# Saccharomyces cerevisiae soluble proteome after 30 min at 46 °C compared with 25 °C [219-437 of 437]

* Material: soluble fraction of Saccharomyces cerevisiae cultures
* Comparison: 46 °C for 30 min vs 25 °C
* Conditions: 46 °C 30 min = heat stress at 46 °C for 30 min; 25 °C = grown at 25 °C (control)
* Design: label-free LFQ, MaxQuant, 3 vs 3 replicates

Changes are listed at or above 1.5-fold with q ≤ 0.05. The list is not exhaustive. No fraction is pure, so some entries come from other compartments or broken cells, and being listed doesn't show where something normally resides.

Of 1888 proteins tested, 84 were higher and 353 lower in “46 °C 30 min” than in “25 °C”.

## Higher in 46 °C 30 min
* STI1 Heat shock protein STI1	1.6×, 3/3 agree
* HIS4 Histidine biosynthesis trifunctional protein	1.6×, 3/3 agree
* TDH1 Glyceraldehyde-3-phosphate dehydrogenase 1	1.6×, 3/3 agree
* ILV5 Ketol-acid reductoisomerase, mitochondrial	1.6×, 3/3 agree
* CDC19 Pyruvate kinase 1	1.6×, 3/3 agree
* ARO8 Aromatic/aminoadipate aminotransferase 1	1.6×, 3/3 agree
* TKL1 Transketolase 1	1.6×, 3/3 agree
* ILV3 Dihydroxy-acid dehydratase, mitochondrial	1.5×, 3/3 agree
* UBA1 Ubiquitin-activating enzyme E1 1	1.5×, 3/3 agree
* GND1 6-phosphogluconate dehydrogenase, decarboxylating 1	1.5×, 3/3 agree
* YMR099C Glucose-6-phosphate 1-epimerase	1.5×, 3/3 agree
* PGM1 Phosphoglucomutase 1	1.5×, 3/3 agree

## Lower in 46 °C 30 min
* PKH1 Serine/threonine-protein kinase PKH1	6.1×, 3/3 agree
* ACO2 Homocitrate dehydratase, mitochondrial	5.9×, 3/3 agree
* MCM6 DNA replication licensing factor MCM6	5.9×, 2/2 agree
* UBA3 NEDD8-activating enzyme E1 catalytic subunit	5.8×, 2/2 agree
* CDC28 Cyclin-dependent kinase 1	5.8×, 3/3 agree
* BUD6 Bud site selection protein 6	5.7×, 2/2 agree
* RPF2 Ribosome biogenesis protein RPF2	5.7×, 3/3 agree
* RVS167 Reduced viability upon starvation protein 167	5.6×, 2/2 agree
* SLY1 Protein SLY1	5.6×, 3/3 agree
* GUS1 Glutamate--tRNA ligase, cytoplasmic	5.5×, 3/3 agree
* YNR021W UPF0674 endoplasmic reticulum membrane protein YNR021W	5.5×, 3/3 agree
* MRD1 Multiple RNA-binding domain-containing protein 1	5.5×, 3/3 agree
* TIF5 Eukaryotic translation initiation factor 5	5.5×, 3/3 agree
* UTP20 U3 small nucleolar RNA-associated protein 20	5.4×, 3/3 agree
* PAP2 Poly(A) RNA polymerase protein 2	5.3×, 3/3 agree
* SFH1 Chromatin structure-remodeling complex subunit SFH1	5.3×, 3/3 agree
* MES1 Methionine--tRNA ligase, cytoplasmic	5.3×, 3/3 agree
* NOP13 Nucleolar protein 13	5.3×, 3/3 agree
* PIR1 Cell wall mannoprotein PIR1	5.2×, 3/3 agree
* SMY2 Protein SMY2	5.1×, 2/2 agree
* RUD3 GRIP domain-containing protein RUD3	5×, 3/3 agree
* DNM1 Dynamin-related protein DNM1	4.9×, 3/3 agree
* TOM40 Mitochondrial import receptor subunit TOM40	4.9×, 3/3 agree
* RPA49 DNA-directed RNA polymerase I subunit RPA49	4.8×, 3/3 agree
* TIF35 Eukaryotic translation initiation factor 3 subunit G	4.6×, 3/3 agree
* POL1 DNA polymerase alpha catalytic subunit A	4.6×, 2/2 agree
* HCH1 Hsp90 co-chaperone HCH1	4.6×, 3/3 agree
* NOP2 25S rRNA (cytosine(2870)-C(5))-methyltransferase	4.6×, 3/3 agree
* CSR1 Phosphatidylinositol transfer protein CSR1	4.5×, 3/3 agree
* KTR1 Alpha-1,2 mannosyltransferase KTR1	4.5×, 3/3 agree
* KES1 Oxysterol-binding protein homolog 4	4.5×, 3/3 agree
* DPH1 2-(3-amino-3-carboxypropyl)histidine synthase subunit 1	4.5×, 2/2 agree
* ERG8 Phosphomevalonate kinase	4.4×, 3/3 agree
* UTH1 Probable secreted beta-glucosidase UTH1	4.3×, 3/3 agree
* PSP2 Protein PSP2	4.3×, 3/3 agree
* HEM1 5-aminolevulinate synthase, mitochondrial	4.3×, 3/3 agree
* SRO9 RNA-binding protein SRO9	4.3×, 3/3 agree
* PHB2 Prohibitin-2	4.3×, 2/2 agree
* NRP1 Putative RNA-binding protein involved in heterochromatin assembly	4.2×, 2/2 agree
* FSH2 Family of serine hydrolases 2	4.2×, 2/2 agree
* VPS13 Intermembrane lipid transfer protein VPS13	4.2×, 3/3 agree
* PSY4 Serine/threonine-protein phosphatase 4 regulatory subunit 2	4.1×, 3/3 agree
* TFA2 Transcription initiation factor IIE subunit beta	4×, 3/3 agree
* RIX1 Pre-rRNA-processing protein RIX1	4×, 3/3 agree
* PHO86 Inorganic phosphate transporter PHO86	4×, 2/2 agree
* YTM1 Ribosome biogenesis protein YTM1	3.9×, 3/3 agree
* MYO2 Myosin-2	3.9×, 3/3 agree
* ACL4 Assembly chaperone of RPL4	3.9×, 3/3 agree
* YLR179C Uncharacterized protein YLR179C	3.8×, 3/3 agree
* HEM13 Oxygen-dependent coproporphyrinogen-III oxidase	3.8×, 3/3 agree
* RBG1 Ribosome-interacting GTPase 1	3.8×, 3/3 agree
* ADI1 Acireductone dioxygenase	3.8×, 2/2 agree
* TOM20 Mitochondrial import receptor subunit TOM20	3.7×, 3/3 agree
* SPB1 27S pre-rRNA (guanosine(2922)-2'-O)-methyltransferase	3.7×, 3/3 agree
* PYP1 Polyol phosphate phosphatase PYP1	3.7×, 3/3 agree
* NAM7 ATP-dependent helicase NAM7	3.7×, 3/3 agree
* SSZ1 Ribosome-associated complex subunit SSZ1	3.6×, 3/3 agree
* BRF1 Transcription factor IIIB 70 kDa subunit	3.6×, 2/2 agree
* ERB1 Ribosome biogenesis protein ERB1	3.6×, 3/3 agree
* ALT1 Alanine aminotransferase, mitochondrial	3.6×, 3/3 agree
* ZUO1 Zuotin	3.6×, 3/3 agree
* KCS1 Inositol hexakisphosphate kinase 1	3.6×, 3/3 agree
* HIT1 Protein HIT1	3.6×, 3/3 agree
* SCP160 Protein SCP160	3.6×, 3/3 agree
* MAK16 Protein MAK16	3.5×, 3/3 agree
* STE20 Serine/threonine-protein kinase STE20	3.5×, 3/3 agree
* ECM16 Probable ATP-dependent RNA helicase DHR1	3.4×, 3/3 agree
* ARP5 Actin-related protein 5	3.4×, 3/3 agree
* SCW10 Probable family 17 glucosidase SCW10	3.4×, 3/3 agree
* NSA2 Ribosome biogenesis protein NSA2	3.3×, 3/3 agree
* RSM25 Small ribosomal subunit protein mS23	3.3×, 3/3 agree
* HSP150 Cell wall mannoprotein HSP150	3.3×, 3/3 agree
* RRP1 Ribosomal RNA-processing protein 1	3.3×, 2/2 agree
* FPR4 FK506-binding protein 4	3.2×, 3/3 agree
* ECT1 Ethanolamine-phosphate cytidylyltransferase	3.2×, 3/3 agree
* NOP7 Pescadillo homolog	3.2×, 3/3 agree
* DUS3 tRNA-dihydrouridine(47) synthase [NAD(P)(+)]	3.2×, 3/3 agree
* RSC8 Chromatin structure-remodeling complex protein RSC8	3.2×, 3/3 agree
* BOL1 BolA-like protein 1	3.2×, 3/3 agree
* RRB1 Ribosome assembly protein RRB1	3.2×, 3/3 agree
* MSH6 DNA mismatch repair protein MSH6	3.2×, 3/3 agree
* QRI1 UDP-N-acetylglucosamine pyrophosphorylase	3×, 3/3 agree
* AAH1 Adenine deaminase	3×, 3/3 agree
* MCM5 Minichromosome maintenance protein 5	3×, 3/3 agree
* FUN30 ATP-dependent helicase FUN30	3×, 3/3 agree
* NFU1 NifU-like protein, mitochondrial	3×, 3/3 agree
* ELP3 Elongator complex protein 3	3×, 3/3 agree
* BUL1 Ubiquitin ligase-binding protein BUL1	3×, 2/2 agree
* TOM70 Mitochondrial import receptor subunit TOM70	3×, 3/3 agree
* YFH7 ATP-dependent kinase YFH7	2.9×, 3/3 agree
* STH1 Nuclear protein STH1/NPS1	2.9×, 3/3 agree
* SPN1 Transcription factor SPN1	2.9×, 3/3 agree
* YGR210C Uncharacterized GTP-binding protein YGR210C	2.9×, 3/3 agree
* RAP1 DNA-binding protein RAP1	2.8×, 3/3 agree
* OSH6 Oxysterol-binding protein homolog 6	2.8×, 2/2 agree
* SAM1 S-adenosylmethionine synthase 1	2.8×, 3/3 agree
* LEU9 2-isopropylmalate synthase 2, mitochondrial	2.8×, 3/3 agree
* SBE22 Protein SBE22	2.8×, 3/3 agree
* SHE3 SWI5-dependent HO expression protein 3	2.7×, 3/3 agree
* MRT4 Ribosome assembly factor MRT4	2.7×, 3/3 agree
* IMH1 Golgin IMH1	2.7×, 2/2 agree
* GCD2 Translation initiation factor eIF2B subunit delta	2.7×, 3/3 agree
* TFC7 Transcription factor tau 55 kDa subunit	2.7×, 3/3 agree
* GID8 GID complex subunit 8	2.7×, 3/3 agree
* EXG1 Glucan 1,3-beta-glucosidase I/II	2.7×, 3/3 agree
* MSS4 Phosphatidylinositol 4-phosphate 5-kinase MSS4	2.6×, 3/3 agree
* RQC2 Ribosome quality control complex subunit 2	2.6×, 3/3 agree
* VPS4 Vacuolar protein sorting-associated protein 4	2.6×, 3/3 agree
* NOP12 Nucleolar protein 12	2.6×, 3/3 agree
* SEH1 Nucleoporin SEH1	2.6×, 3/3 agree
* TMA17 Translation machinery-associated protein 17	2.5×, 2/2 agree
* CTF4 DNA polymerase alpha-binding protein	2.5×, 3/3 agree
* GLN4 Glutamine--tRNA ligase	2.4×, 3/3 agree
* RCK2 Serine/threonine-protein kinase RCK2	2.4×, 3/3 agree
* TIF34 Eukaryotic translation initiation factor 3 subunit I	2.4×, 3/3 agree
* PUB1 Nuclear and cytoplasmic polyadenylated RNA-binding protein PUB1	2.4×, 3/3 agree
* YAP1 AP-1-like transcription factor YAP1	2.4×, 3/3 agree
* LHP1 La protein homolog	2.3×, 3/3 agree
* ARP8 Actin-like protein ARP8	2.3×, 3/3 agree
* MAS2 Mitochondrial-processing peptidase subunit alpha	2.3×, 3/3 agree
* RPS19B/RPS19A Small ribosomal subunit protein eS19B	2.3×, 3/3 agree
* PAB1 Polyadenylate-binding protein, cytoplasmic and nuclear	2.3×, 3/3 agree
* MIS1 C-1-tetrahydrofolate synthase, mitochondrial	2.3×, 3/3 agree
* SGF73 SAGA complex subunit SGF73	2.3×, 3/3 agree
* NAB3 Nuclear polyadenylated RNA-binding protein 3	2.3×, 3/3 agree
* SUP35 Eukaryotic peptide chain release factor GTP-binding subunit	2.3×, 3/3 agree
* ARC1 tRNA-aminoacylation cofactor ARC1	2.3×, 3/3 agree
* LIA1 Deoxyhypusine hydroxylase	2.2×, 3/3 agree
* GRX4 Monothiol glutaredoxin-4	2.2×, 3/3 agree
* EHD3 Small ribosomal subunit protein mS47	2.2×, 3/3 agree
* AMD1 AMP deaminase	2.1×, 3/3 agree
* GLO1 Glyoxalase I	2.1×, 3/3 agree
* GUK1 Guanylate kinase	2.1×, 3/3 agree
* FPR3 Peptidyl-prolyl cis-trans isomerase	2.1×, 3/3 agree
* RAT1 5'-3' exoribonuclease 2	2.1×, 3/3 agree
* PIL1 Sphingolipid long chain base-responsive protein PIL1	2.1×, 3/3 agree
* SPT6 Transcription elongation factor SPT6	2.1×, 3/3 agree
* RPS10A/RPS10B Small ribosomal subunit protein eS10A	2×, 3/3 agree
* GPD2 Glycerol-3-phosphate dehydrogenase [NAD(+)] 2, mitochondrial	2×, 3/3 agree
* MHP1 MAP-homologous protein 1	2×, 3/3 agree
* GIP3 GLC7-interacting protein 3	2×, 3/3 agree
* DBP5 ATP-dependent RNA helicase DBP5	2×, 3/3 agree
* RPS6B/RPS6A Small ribosomal subunit protein eS6B	2×, 3/3 agree
* THS1 Threonine--tRNA ligase, cytoplasmic	1.9×, 3/3 agree
* LSP1 Sphingolipid long chain base-responsive protein LSP1	1.9×, 3/3 agree
* PRE7 Proteasome subunit beta type-6	1.8×, 3/3 agree
* ACB1 Acyl-CoA-binding protein	1.8×, 3/3 agree
* SSD1 Protein SSD1	1.8×, 3/3 agree
* RPS3 Small ribosomal subunit protein uS3	1.7×, 3/3 agree
* SSE1 Heat shock protein homolog SSE1	1.6×, 3/3 agree
* RPS18B/RPS18A Small ribosomal subunit protein uS13B	1.6×, 3/3 agree

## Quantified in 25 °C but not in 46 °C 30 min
* POL31 DNA polymerase delta small subunit	3/3 replicates
* DCW1 Mannan endo-1,6-alpha-mannosidase DCW1	3/3 replicates
* FMS1 Polyamine oxidase FMS1	3/3 replicates
* TRL1 tRNA ligase	3/3 replicates
* MSC6 Meiotic sister-chromatid recombination protein 6, mitochondrial	3/3 replicates
* UBP15 Ubiquitin carboxyl-terminal hydrolase 15	3/3 replicates
* FAU1 5-formyltetrahydrofolate cyclo-ligase	3/3 replicates
* TAF3 Transcription initiation factor TFIID subunit 3	3/3 replicates
* DOM34 Protein DOM34	3/3 replicates
* NAB6 RNA-binding protein NAB6	3/3 replicates
* YPK3 Serine/threonine-protein kinase YPK3	3/3 replicates
* MRPL1 Large ribosomal subunit protein uL1m	3/3 replicates
* PRI2 DNA primase large subunit	3/3 replicates
* IRR1 Cohesin subunit SCC3	3/3 replicates
* BZZ1 Protein BZZ1	3/3 replicates
* SGN1 RNA-binding protein SGN1	3/3 replicates
* MOB1 DBF2 kinase activator protein MOB1	3/3 replicates
* NOB1 20S-pre-rRNA D-site endonuclease NOB1	3/3 replicates
* NOP8 60S ribosome subunit biogenesis protein NOP8	3/3 replicates
* RRT2 Diphthine methyltransferase	3/3 replicates
* AST1 Protein AST1	3/3 replicates
* BOI2 BEM1-interacting protein 2	3/3 replicates
* SWH1 Oxysterol-binding protein homolog 1	3/3 replicates
* EFM2 Protein-lysine N-methyltransferase EFM2	3/3 replicates
* SST2 Protein SST2	3/3 replicates
* RSC4 Chromatin structure-remodeling complex subunit RSC4	3/3 replicates
* IST2 Increased sodium tolerance protein 2	3/3 replicates
* RBA50 RNA polymerase II-associated protein RBA50	3/3 replicates
* OCA2 Tyrosine-protein phosphatase-like protein OCA2	3/3 replicates
* RNH202 Ribonuclease H2 subunit B	3/3 replicates
* TIM50 Mitochondrial import inner membrane translocase subunit TIM50	3/3 replicates
* EXG2 Glucan 1,3-beta-glucosidase 2	3/3 replicates
* RGD2 Rho-GTPase-activating protein RGD2	3/3 replicates
* CDC123 Translation initiation factor eIF2 assembly protein	3/3 replicates
* TPK3 cAMP-dependent protein kinase type 3	3/3 replicates
* RIM15 Serine/threonine-protein kinase RIM15	3/3 replicates
* ECM25 Protein ECM25	3/3 replicates
* NIP7 60S ribosome subunit biogenesis protein NIP7	3/3 replicates
* GTB1 Glucosidase 2 subunit beta	3/3 replicates
* PRP8 Pre-mRNA-splicing factor 8	3/3 replicates
* PSK2 Serine/threonine-protein kinase PSK2	3/3 replicates
* NTA1 Protein N-terminal amidase	3/3 replicates
* NDC80 Kinetochore protein NDC80	3/3 replicates
* TAH11 Cell division cycle protein CDT1	3/3 replicates
* RHB1 GTP-binding protein RHB1	3/3 replicates
* GEA1 ARF guanine-nucleotide exchange factor 1	3/3 replicates
* UTP21 U3 small nucleolar RNA-associated protein 21	3/3 replicates
* URN1 Pre-mRNA-splicing factor URN1	3/3 replicates
* RRP8 25S rRNA (adenine(645)-N(1))-methyltransferase	3/3 replicates
* FHL1 Pre-rRNA-processing protein FHL1	3/3 replicates
* SFP1 Transcription factor SFP1	3/3 replicates
* TRA1 SAGA complex/NuA4 acetyltransferase complex subunit TRA1	3/3 replicates
* DUN1 DNA damage response protein kinase DUN1	3/3 replicates
* NBP35 Cytosolic Fe-S cluster assembly factor NBP35	3/3 replicates
* SHE4 SWI5-dependent HO expression protein 4	3/3 replicates
* SNX4 Sorting nexin-4	3/3 replicates